Title: Cochlin (COCH) in Homo sapiens

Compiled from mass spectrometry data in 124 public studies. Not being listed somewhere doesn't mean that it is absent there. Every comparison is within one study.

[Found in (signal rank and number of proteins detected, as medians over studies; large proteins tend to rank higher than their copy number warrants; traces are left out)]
  oocytes: rank 280 of 1900 (1 study)
  germinal vesicle oocytes: rank 520 of 6000 (1 study)
  urine: rank 390 of 1300 (10 studies, middle half 270 to 430)
  skull bone marrow: rank 1000 of 4300 (1 study)
  cerebrospinal fluid: rank 520 of 1100 (11 studies, middle half 440 to 640)
  aqueous humor: rank 490 of 940 (4 studies, 440 to 570)
  tear fluid: rank 810 of 2400 (5 studies, 450 to 1200)
  Flp-In 293 cells: rank 1800 of 7700 (1 study)
  skull: rank 1400 of 4200 (2 studies, 1100 to 1600)
  iPSC-derived dopaminergic neurons: rank 2000 of 8800 (1 study)
  PeTa cells: rank 1300 of 3700 (1 study)
  Merkel cell carcinoma xenograft tumor (Homo sapiens with Mus musculus): rank 2300 of 11000 (1 study)
  2-cell embryo: rank 1800 of 6100 (1 study)
  HEK293 Flp-In cells: rank 2200 of 8400 (1 study)
  prostate: rank 1300 of 2500 (1 study)
  WaGa cells (Homo sapiens with Merkel cell polyomavirus): rank 1600 of 4200 (1 study)
  substantia nigra: rank 2000 of 5000 (2 studies, 1800 to 2300)
  MKL-1 cells (Homo sapiens with Merkel cell polyomavirus): rank 1800 of 3900 (1 study)
  meninges: rank 1700 of 2800 (2 studies, 1700 to 1800)
  hESC-derived organoids: rank 2900 of 7200 (1 study)
  blastocyst: rank 2600 of 5800 (1 study)
  diffuse intrinsic pontine glioma cells: rank 2200 of 3800 (1 study)
  Burkitt lymphoma tumor: rank 2500 of 4900 (1 study)
  COR-L24 cells: rank 3600 of 8500 (1 study)
  bile duct: rank 2800 of 4600 (1 study)
  Huh7 cells (Homo sapiens with SARS coronavirus): rank 3400 of 6500 (1 study)
  Huh7 cells (Homo sapiens with Severe acute respiratory syndrome coronavirus 2): rank 3700 of 7600 (1 study)
  Flp-In T-REx 293 cells: rank 4000 of 8300 (1 study)
  embryoid bodies: rank 3100 of 4700 (1 study)
  Huh7 cells: rank 4200 of 7600 (5 studies, 3600 to 6400)
  GP2d cells: rank 3800 of 6200 (1 study)
  kidney: rank 3600 of 5400 (2 studies, 2800 to 4400)
  KYSE-270 cells: rank 4500 of 8300 (1 study)
  peripheral blood leukemia cells: rank 3800 of 5800 (1 study)
  HEK293 cells: rank 4700 of 8700 (5 studies, 4000 to 6800)
  kidney tubulointerstitium: rank 4200 of 6800 (1 study)
  T-REx-293 cells: rank 4300 of 7100 (2 studies, 3200 to 5500)
  SU.86.86 cells: rank 4700 of 7900 (1 study)
  293T cells: rank 4700 of 7600 (1 study)
  lung: rank 5000 of 8800 (1 study)
  293T cells (Homo sapiens with Severe acute respiratory syndrome coronavirus 2): rank 4700 of 7600 (1 study)
  cortical organoids: rank 4200 of 6100 (1 study)
  induced pluripotent stem cells: rank 5400 of 9600 (2 studies, 4400 to 6500)
  pancreatic neuroendocrine neoplasm: rank 4800 of 7000 (1 study)
  MDA-MB-468 cells: rank 6100 of 11000 (1 study)
  Ewing sarcoma cells: rank 5000 of 7300 (1 study)
  Caco-2 cells (Homo sapiens with Severe acute respiratory syndrome coronavirus 2): rank 5100 of 7400 (1 study)
  Caco-2 cells: rank 5100 of 7400 (1 study)
  HepG2 cells: rank 5900 of 8900 (2 studies, 5100 to 6600)

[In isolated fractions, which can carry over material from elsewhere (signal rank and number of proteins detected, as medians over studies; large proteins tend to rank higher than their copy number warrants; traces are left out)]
  1411H cells, culture medium: rank 11 of 990 (1 study)
  HEK293T cells, culture medium: rank 21 of 1600 (1 study)
  HEK293 cells, culture medium: rank 24 of 1900 (2 studies, 20 to 27)
  NB-19 cells, culture medium: rank 40 of 750 (1 study)
  Kelly cells, culture medium: rank 39 of 690 (1 study)
  Huh7 cells, culture medium: rank 61 of 1400 (1 study)
  LoVo cells, culture medium: rank 120 of 2100 (1 study)
  A549 cells, culture medium: rank 210 of 2900 (2 studies, 170 to 250)
  Expi293F cells, extracellular vesicles: rank 210 of 2900 (1 study)
  LoVo cells, extracellular vesicles: rank 220 of 2000 (1 study)
  NCI-H2081 cells, culture medium: rank 210 of 1400 (1 study)
  SUIT-2 cells, culture medium: rank 240 of 1900 (1 study)
  lung cancer cell lines, culture medium: rank 400 of 4100 (1 study)
  HEK293T cells, extracellular vesicles: rank 330 of 2100 (2 studies, 310 to 350)
  MIA PaCa-2 cells, culture medium: rank 360 of 1900 (2 studies, 110 to 600)
  DiFi cells, extracellular nanoparticles: rank 310 of 1300 (1 study)
  cerebral organoids, extracellular vesicles: rank 330 of 1300 (1 study)
  Caco-2 cells, culture medium: rank 450 of 2200 (1 study)
  NB-EBC1 cells, plasma membrane: rank 710 of 5000 (1 study)
  MDA-MB-231 cells, culture medium: rank 550 of 2700 (1 study)
  induced pluripotent stem cells, culture medium: rank 430 of 1600 (1 study)
  pancreatic cancer cell lines, culture medium: rank 720 of 4100 (1 study)
  HCC4018 cells, culture medium: rank 430 of 1500 (1 study)
  iPSC-derived astrocytes, culture medium: rank 670 of 3100 (1 study)
  HCT116 cells, culture medium: rank 650 of 2500 (1 study)
  colorectal cancer organoids, culture medium: rank 840 of 3700 (1 study)
  SW480 cells, culture medium: rank 990 of 5100 (1 study)
  Man-13 embryonic stem cells, culture medium: rank 670 of 2300 (1 study)
  LS1034 cells, culture medium: rank 1500 of 5700 (1 study)

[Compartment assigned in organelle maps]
  nucleus (UniProt gives secreted and extracellular space): NCI-H727 cells
  endoplasmic reticulum lumen (UniProt gives secreted and extracellular space): HEK293 cells

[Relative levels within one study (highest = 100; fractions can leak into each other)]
  COR-L24 cells 100, KYSE-270 cells 47, SU.86.86 cells 37

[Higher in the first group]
  cortical organoids (IDMA medium) vs undifferentiated iPSCs — 10-week cortical organoids differentiated from human induced pluripotent stem cells vs human induced pluripotent stem cells (UCLiOO017-A-1 line) — 2.5-fold (n=3)
  cortical organoids (BrainPhys medium) vs undifferentiated iPSCs — 10-week cortical organoids differentiated from human induced pluripotent stem cells vs human induced pluripotent stem cells (UCLiOO017-A-1 line) — 3-fold (n=3)
  embryoid body differentiation vs undifferentiated stem cells — embryoid bodies differentiated from human H9 embryonic stem cells vs human H9 embryonic stem cells — 1.7-fold (n=3)
  10 mM FAC with copper vs untreated — human Huh7 hepatoma cells — 1.6-fold (n=4)
  Ngn2-induced neurons (18 days) vs hiPSCs — human hiPSC-derived Ngn2-induced neurons vs human hiPSCs — 12-fold (n=2)
  day 7 of neuronal induction vs undifferentiated iPSCs — human iPSC-derived cells carrying doxycycline-inducible NGN2, cultured feeder-free — quantified only in Day 7 neurons (n=3)
  day 14 of neuronal induction vs undifferentiated iPSCs — human iPSC-derived cells carrying doxycycline-inducible NGN2, cultured feeder-free — quantified only in Day 14 neurons (n=3)
  ATP6V1E1 knockdown vs non-targeting control — lysosomes isolated by Lyso-IP from human K562 CRISPRi cells (total lysosomal extract) — 5.9-fold (n=3)
  large cell neuroendocrine carcinoma vs adenocarcinoma — early-stage non-small cell lung cancer tumours — 1.8-fold (n=10)
  EZH2 inhibitor vs DMSO — human OCI-Ly18 diffuse large B cell lymphoma cells — 2.1-fold (n=4)
  EZH2 inhibitor vs DMSO — human OCI-Ly8 diffuse large B cell lymphoma cells — 1.6-fold (n=4)
  500 nM brequinar (7 days) vs DMSO — human PaTu-8902 pancreatic cancer cells — 1.5-fold (n=3)
  differentiated vs undifferentiated, wild type — human SH-SY5Y neuroblastoma cells — 6.2-fold (n=3)
  recipients 4 weeks after transplantation vs donors before transplantation — urine of people in living kidney transplantation — 2.7-fold (n=23)
  recipients 1 year after transplantation vs donors before transplantation — urine of people in living kidney transplantation — 3.4-fold (n=4)

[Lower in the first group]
  2-cell embryo vs germinal vesicle oocyte — human oocytes and preimplantation embryos from clinically discarded material — 9.1-fold (n=2)
  SARS-CoV-2 infection (24 h) vs mock — human Calu-3 cells — 1.3-fold (n=3)
  0.1% blood spike-in vs no blood — cerebrospinal fluid from human donors — 1.5-fold (n=4)
  3D bioreactor vs 2D plate culture, exomeres — conditioned medium of human DiFi colorectal cancer cells — 5.7-fold (n=3)
  3D bioreactor vs 2D plate culture, supermeres — conditioned medium of human DiFi colorectal cancer cells — 33-fold (n=3)
  GC7 vs untreated — human DU145 prostate cancer cells — 1.6-fold (n=3)
  COX6B1 knockout vs wild type — human HEK293 cells — 2.2-fold (n=3)
  SDHA knockout vs control — human HEK293 cells — 1.5-fold (n=3)
  hypoxia (1% O2, 1 week) vs normoxia (21% O2) — human HEK293 wild-type cells — 2.8-fold (n=3)
  doxycycline-induced AFG3L2 E408Q vs uninduced (DMSO) — human HEK cells with inducible His-tagged AFG3L2 — 1.8-fold (n=5)
  doxycycline-induced SPG7 E409Q vs uninduced (DMSO) — human HEK cells with inducible His-tagged SPG7 — 2.4-fold (n=5)
  TSPAN2 overexpression vs CD63 overexpression — extracellular vesicles from human HEK-293T cells — 2.2-fold (n=3)
  PNPLA3-I148M vs wild-type PNPLA3, both treated with oleic acid for 16 h — human Hep3B hepatoma cells with endogenous PNPLA3 (HiBiT-tagged) — 1.3-fold (n=8)
  acetaminophen plus interleukin-6 vs interleukin-6 alone — human HepG2 hepatoma cells — 1.7-fold (n=3)
  diclofenac plus interleukin-6 vs interleukin-6 alone — human HepG2 hepatoma cells — 3.3-fold (n=3)
  acetaminophen vs DMSO vehicle — human HepG2 hepatoma cells — 1.7-fold (n=3)
  diclofenac vs DMSO vehicle — human HepG2 hepatoma cells — 3.3-fold (n=3)
  MERS-CoV infection (24 h) vs mock — human Huh7 hepatoma cells — 1.7-fold (n=3)
  5 uM alpha-amanitin (24 h) vs DMSO control — secretome (conditioned medium) of human Huh-7 cells — 2.4-fold (n=2)
  day 1 vs day 0 of neuronal differentiation — H9 human embryonic stem cells differentiating into induced neurons by NGN2 induction — 3.4-fold (n=2)
  day 2 vs day 0 of neuronal differentiation — H9 human embryonic stem cells differentiating into induced neurons by NGN2 induction — 5.4-fold (n=2)
  day 4 vs day 0 of neuronal differentiation — H9 human embryonic stem cells differentiating into induced neurons by NGN2 induction — 5.8-fold (n=2)
  day 6 vs day 0 of neuronal differentiation — H9 human embryonic stem cells differentiating into induced neurons by NGN2 induction — 3.1-fold (n=2); this study has 3 more such comparisons
  HSV-1 (MOI 1, 5 days) vs mock infection — human iPSC-derived (KOLF2.1J) neurons differentiated for 21 days — 1.9-fold (n=3)
  TGF-β1 (48 h) vs untreated — culture medium of human kidney PDGFRβ+ mesenchymal cells — 1.4-fold (n=3)
  TGF-β1 (72 h) vs untreated — culture medium of human kidney PDGFRβ+ mesenchymal cells — 1.4-fold (n=3)
  TGF-β1 (96 h) vs untreated — culture medium of human kidney PDGFRβ+ mesenchymal cells — 1.4-fold (n=3)
  TA shRNA knockdown vs wild type (10 days) — human MKL-1 Merkel cell carcinoma cells — 2.9-fold (n=3)
  reconditioning with whole blood vs decellularized — tissue-engineered human veins — 2.2-fold (n=15)
  TA shRNA knockdown vs no knockdown, both with doxycycline for 9 days — human WaGa Merkel cell carcinoma cells — 1.7-fold (n=3)
  TA shRNA knockdown vs wild type (10 days) — human WaGa Merkel cell carcinoma cells — 2-fold (n=3)

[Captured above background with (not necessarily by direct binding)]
  RP11-433J24.5 microprotein pull-down vs FLAG control — anti-FLAG pull-downs from human cells expressing FLAG-tagged constructs — quantified only in RP11-433J24.5 bait (n=3)
  wild-type GCase pull-down vs empty vector control — anti-FLAG pull-downs from human Flp-In T-REx HEK293 cells inducibly expressing V5-FLAG-tagged GCase or empty vector — 5.3-fold (n=2)
  E326K GCase pull-down vs empty vector control — anti-FLAG pull-downs from human Flp-In T-REx HEK293 cells inducibly expressing V5-FLAG-tagged GCase or empty vector — 5.1-fold (n=2)
  L444P GCase pull-down vs empty vector control — anti-FLAG pull-downs from human Flp-In T-REx HEK293 cells inducibly expressing V5-FLAG-tagged GCase or empty vector — 6.3-fold (n=2)
  SLC4A4 pull-down vs GFP alone — StrepTactin pull-downs from doxycycline-induced human HEK 293 cells overexpressing a Strep-HA-tagged bait — quantified only in SLC4A4 (n=2)
  biotinylated glycoproteins vs non-biotinylated background, parental cells — culture medium of human 293T cells — 25-fold (n=4)
  biotinylated glycoproteins vs non-biotinylated background, TECPR2 mutant cells — culture medium of human 293T cells — 25-fold (n=4)
  EMC1-myc (Bpa variants) pull-down vs empty vector control — anti-myc pull-downs from human HEK293T cells — 3.4-fold (n=4)

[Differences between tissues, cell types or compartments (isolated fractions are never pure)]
  late vs early endosomes, infected without amphotericin B — Homo sapiens A549 cells — 1.6-fold lower (n=3)
  extracellular vesicles vs input CSF — Homo sapiens cerebrospinal fluid — 2.5-fold higher (n=2, technical repeats)
  exomeres vs extracellular vesicle pellet, 2D culture — conditioned medium of human DiFi colorectal cancer cells — 3.8-fold higher (n=3)
  supermeres vs extracellular vesicle pellet, 2D culture — conditioned medium of human DiFi colorectal cancer cells — 4.8-fold higher (n=3)
  exomeres vs extracellular vesicle pellet, 3D culture — conditioned medium of human DiFi colorectal cancer cells — quantified only in Exomere 3D (n=3)
  skull vs pelvis — Homo sapiens — quantified only in Skull (n=15)
  skull vs vertebra — Homo sapiens — 11-fold higher (n=15)